== OLFML1 Olfactomedin-like protein 1 in Homo sapiens ==

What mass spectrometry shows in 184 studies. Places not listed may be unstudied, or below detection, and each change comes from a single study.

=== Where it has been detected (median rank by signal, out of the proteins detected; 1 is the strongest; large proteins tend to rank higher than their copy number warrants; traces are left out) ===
* meninges  rank 170 of 2800 (2 studies, 77 to 260)
* uterosacral ligament  rank 110 of 870 (1 study)
* mitral valve  rank 210 of 3000 (1 study)
* dermis  rank 170 of 1800 (2 studies, 160 to 190)
* olfactory mucosa  rank 270 of 3300 (1 study)
* thoracic aorta  rank 400 of 6800 (1 study)
* skin  rank 250 of 2400 (12 studies, middle half 220 to 440)
* stem cell-derived cardiomyocyte aggregates  rank 330 of 4000 (1 study)
* dentin  rank 59 of 120 (1 study)
* ovary  rank 260 of 2300 (1 study)
* muscle-tendon tissue  rank 310 of 3000 (1 study)
* aortic valve  rank 350 of 3800 (1 study)
* trigeminal ganglion  rank 270 of 2300 (1 study)
* urinary bladder  rank 410 of 4600 (1 study)
* palmar fascia  rank 77 of 160 (1 study)
* sural nerve  rank 220 of 920 (1 study)
* temporal artery  rank 480 of 4200 (1 study)
* tooth dentine  rank 81 of 120 (1 study)
* dental pulp  rank 220 of 870 (1 study)
* iris  rank 430 of 2800 (1 study)
* lung  rank 470 of 3200 (8 studies, middle half 350 to 640)
* outer annulus fibrosus  rank 370 of 1500 (1 study)
* prostate  rank 480 of 2500 (5 studies, 200 to 2700)
* meningioma  rank 400 of 1600 (2 studies, 360 to 440)
* breast lobules  rank 320 of 900 (1 study)
* breast  rank 550 of 2600 (5 studies, 190 to 880)
* occipital artery  rank 720 of 4200 (1 study)
* peritoneum  rank 200 of 320 (1 study)
* skin dermal-epidermal junction  rank 360 of 920 (1 study)
* midbrain organoids  rank 940 of 6300 (1 study)
* mammary gland  rank 410 of 950 (1 study)
* right atrial appendage  rank 830 of 3900 (1 study)
* nasal mucosa  rank 660 of 2400 (2 studies, 370 to 940)
* peripheral nerve  rank 290 of 450 (1 study)
* adrenal gland  rank 1100 of 6300 (3 studies, 340 to 2600)
* left ventricle myocardium  rank 770 of 2800 (1 study)
* visceral adipose tissue  rank 750 of 2300 (3 studies, 360 to 940)
* bile duct  rank 840 of 2800 (2 studies, 520 to 1200)
* colon submucosa/wall  rank 900 of 3000 (1 study)
* femoral artery  rank 1000 of 3600 (1 study)
* thyroid gland  rank 1100 of 4100 (2 studies, 770 to 1400)
* anus  rank 860 of 2600 (1 study)
* pancreatic tumor stroma  rank 760 of 1900 (1 study)
* melanoma tumor  rank 910 of 2700 (1 study)
* pancreatic tumor  rank 1300 of 5100 (4 studies, 1100 to 1500)
* coronary artery  rank 570 of 880 (1 study)
* left atrium  rank 1400 of 5300 (1 study)
* right atrium  rank 1400 of 5200 (2 studies, 1200 to 1600)
* carotid atherosclerotic plaque  rank 1300 of 4400 (1 study)
* kidney tubulointerstitium  rank 1600 of 6800 (1 study)
* pancreatic stroma  rank 900 of 2000 (1 study)
* thyroid  rank 890 of 1900 (2 studies, 680 to 1100)
* synovial membrane  rank 1800 of 7000 (1 study)
* NUGC cells  rank 1100 of 2200 (1 study)
* subcutaneous adipose tissue  rank 1400 of 3900 (3 studies, 1300 to 2500)
* appendix  rank 1000 of 2000 (1 study)
* testis  rank 1000 of 2000 (1 study)
* fibroblastic foci  rank 1000 of 2000 (2 studies, 870 to 1200)
* melanoma  rank 1800 of 6100 (2 studies, 1600 to 2100)
* craniopharyngioma  rank 1400 of 3600 (1 study)
* alveolar type 2 epithelial cells  rank 1200 of 2600 (1 study)
* hippocampus  rank 1800 of 5300 (1 study)
* kidney  rank 1700 of 4500 (3 studies, 1200 to 1700)
* ovarian carcinoma  rank 1700 of 4400 (1 study)
* exocrine pancreas parenchyma  rank 2000 of 5900 (1 study)
* skeletal muscle  rank 1500 of 3100 (6 studies, 540 to 2000)
* breast tumor  rank 1700 of 3900 (4 studies, 1100 to 3300)
* tonsil  rank 1900 of 5000 (1 study)
* left ventricle  rank 2000 of 5600 (4 studies, 1700 to 3200)
* seminal vesicle  rank 1200 of 1800 (1 study)
* skull bone marrow  rank 1800 of 4300 (1 study)
* colon mucosa  rank 1700 of 3700 (4 studies, 1500 to 1900)
* heart  rank 1800 of 4300 (2 studies, 1500 to 2100)
* paraganglioma  rank 1600 of 3500 (1 study)
* skull  rank 1800 of 4200 (2 studies, 660 to 3000)
* kidney cortex  rank 2300 of 6200 (1 study)
* pancreatic neuroendocrine neoplasm  rank 2400 of 7000 (1 study)
* lymph node  rank 1300 of 2000 (1 study)
* tumor  rank 2300 of 6200 (1 study)
* liver  rank 2100 of 4800 (12 studies, middle half 1800 to 2700)
* pleura  rank 2300 of 5500 (1 study)
* infrarenal aorta  rank 1500 of 2300 (1 study)
* exocrine pancreas  rank 2600 of 6700 (1 study)
* H226 cells  rank 1800 of 3100 (1 study)
* colon  rank 2200 of 4600 (4 studies, 1500 to 2800)
* olfactory bulb  rank 1900 of 3300 (1 study)
* liver metastasis  rank 2700 of 7000 (1 study)
* iPSC-derived cardioids  rank 2200 of 4600 (1 study)
* Burkitt lymphoma tumor  rank 2300 of 4900 (1 study)
* lung tumor  rank 2600 of 5900 (2 studies, 2400 to 2700)
* cerebellum  rank 2100 of 3800 (1 study)
* oral squamous cell carcinoma  rank 2400 of 4600 (1 study)
* pancreas  rank 2800 of 6400 (2 studies, 2700 to 2900)
* myocardium  rank 2800 of 6000 (1 study)
* soleus muscle  rank 2500 of 4700 (2 studies, 1900 to 3200)
* colorectal tumor  rank 3800 of 10000 (1 study)
* interventricular septum  rank 3000 of 5400 (1 study)
* medulloblastoma  rank 3700 of 8200 (1 study)
* medulloblastoma tumor  rank 3800 of 8300 (1 study)
* heart left ventricle  rank 3500 of 6800 (2 studies, 3500 to 3600)
* metastatic pancreatic ductal adenocarcinoma tumor  rank 3700 of 7000 (1 study)
* head and neck squamous cell carcinoma tumor  rank 4400 of 9200 (1 study)
* ovarian tumor  rank 4100 of 7300 (3 studies, 1400 to 5800)
* pancreatic islets  rank 4000 of 6900 (1 study)
* kidney tubules  rank 3500 of 5000 (1 study)
* cerebral cortex  rank 3700 of 5600 (1 study)

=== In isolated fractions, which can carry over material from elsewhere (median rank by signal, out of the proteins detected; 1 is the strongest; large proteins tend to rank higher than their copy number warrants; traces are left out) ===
* ovary, extracellular matrix-enriched fraction  rank 41 of 220 (1 study)
* skin, cellular extract  rank 120 of 1500 (1 study)
* aortic valve, core matrisome extract  rank 87 of 740 (1 study)
* lung, insoluble fraction  rank 130 of 1400 (1 study)
* ASC52telo cells, extracellular vesicles  rank 240 of 3700 (1 study)
* omentum, extracellular matrix  rank 110 of 730 (1 study)
* palmar fascia, decellularized extracellular matrix  rank 93 of 430 (1 study)
* lung, extracellular matrix  rank 89 of 320 (1 study)
* aorta, heparin cation exchange peak  rank 270 of 1900 (1 study)
* lung, soluble fraction  rank 300 of 2300 (1 study)
* skin, soluble ECM extract  rank 170 of 700 (1 study)
* stem cells from human exfoliated deciduous teeth, culture medium  rank 500 of 2100 (1 study)
* aorta, anion exchange late peak  rank 470 of 1700 (1 study)
* aorta, whole extract  rank 540 of 2000 (1 study)
* cerebral cortex, microvessels  rank 1200 of 6100 (1 study)

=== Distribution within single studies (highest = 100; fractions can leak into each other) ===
* fractions of aorta: heparin cation exchange peak 100, anion exchange late peak 31, whole extract 24

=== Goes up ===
* inflammatory cytokines (TNF-alpha, IL-6, sIL-6R) vs untreated — culture medium of human articular cartilage explants — 3.5-fold (n=3, technical repeats)
* colorectal cancer vs adenoma — colorectal carcinoma tissue vs colorectal adenoma tissue — 2.5-fold (n=30)
* ATTR amyloidosis vs AL amyloidosis — formalin-fixed paraffin-embedded endomyocardial biopsies from human heart — 1.6-fold (n=28)
* day 34 vs day 22 of differentiation — kidney organoids differentiated from human induced pluripotent stem cells — 21-fold (n=3)

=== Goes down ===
* adrenocortical tumour vs normal adrenal tissue — adrenal gland tissue from children — 13-fold (n=32)
* severe calcific aortic stenosis vs non-stenotic controls — aortic valve tissue from human patients — 1.9-fold (n=9)
* triple-negative breast tumor vs matched adjacent non-tumor tissue — surgically resected breast tissue from patients with triple-negative breast cancer — 6-fold (n=9)
* ulipristal acetate (12 weeks) vs before treatment — laser-capture microdissected lobular epithelium and peri-lobular stroma from breast tissue of premenopausal women — 2.7-fold (n=4)
* primary colorectal cancer tumour vs normal colon tissue — formalin-fixed paraffin-embedded tissue from colorectal cancer patients — 2.4-fold (n=16)
* primary colorectal carcinoma vs normal adjacent mucosa — colon tissue of patients with metastatic colorectal cancer — 7.3-fold (n=4)
* colorectal cancer tumor vs adjacent normal tissue — colon tissue from colorectal cancer patients — 4.6-fold (n=45)
* colorectal adenocarcinoma vs matched benign colonic mucosa — colorectal adenocarcinoma tissue of colorectal cancer patients vs colonic mucosa of colorectal cancer patients — 3-fold (n=15)
* iPSC 201B7 vs parental dermal fibroblasts — human induced pluripotent stem cells 201B7 vs human dermal fibroblasts HDF1388 in culture — quantified only in Fibroblasts (n=3)
* liver metastasis vs normal adjacent colon mucosa — liver tissue of patients with metastatic colorectal cancer vs colon tissue of patients with metastatic colorectal cancer — 9.5-fold (n=4)
* hepatocellular carcinoma tumor vs adjacent non-tumorous liver — immune cell-depleted cell pellets (tumor, hepatocyte and stromal cells) from liver tissue of patients with hepatocellular carcinoma — 3.6-fold (n=29)
* lung adenocarcinoma vs matched adjacent normal lung — surgically resected lung tissue from lung adenocarcinoma patients — quantified only in normal adjacent lung (n=22)
* lung tumor vs normal tumor-adjacent tissue — lung tissue of non-small cell lung cancer patients — 5.3-fold (n=25)
* idiopathic pulmonary fibrosis vs non-ILD control — insoluble ECM fraction of human lung tissue — 4.6-fold (n=5)
* idiopathic pulmonary fibrosis vs non-ILD control — soluble protein fraction of human lung tissue — 2.7-fold (n=5)
* prostate cancer (all five grades pooled) vs benign prostatic hyperplasia — prostate tissue from men after radical prostatectomy — 5-fold (n=5)
* psoriatic lesional skin vs healthy skin — skin biopsies of human volunteers and psoriasis patients — 1.9-fold (n=5)
* lesional vs normally looking skin of psoriasis patients — skin biopsies of human volunteers and psoriasis patients — 1.8-fold (n=5)
* 2 days after wounding vs 1 day after wounding — full-thickness skin biopsies from leg wounds of healthy older adults — 1.6-fold (n=14)
* 7 days after wounding vs 1 day after wounding — full-thickness skin biopsies from leg wounds of healthy older adults — 2.2-fold (n=14)

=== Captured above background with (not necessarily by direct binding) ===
* nanoparticle set A enrichment vs no nanoparticles — human cerebrospinal fluid peptides in the flow-through of mixed-mode anion exchange glycopeptide enrichment — 5.9-fold (n=2)

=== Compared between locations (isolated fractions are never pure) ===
* heparin cation exchange peak vs protein extract — guanidine-HCl extracts of thoracic aortic aneurysm tissue from patients — 3.4-fold higher (n=4)
* extracellular vesicles vs input CSF — Homo sapiens cerebrospinal fluid — 16-fold higher (n=2, technical repeats)
* stroma vs tumor epithelium — Homo sapiens — 12-fold higher (n=15)
* visceral vs subcutaneous adipose tissue — Homo sapiens — 8.1-fold higher (n=32)
* whole adipose tissue vs stromal vascular fraction — Homo sapiens — quantified only in Adipose tissue (n=7)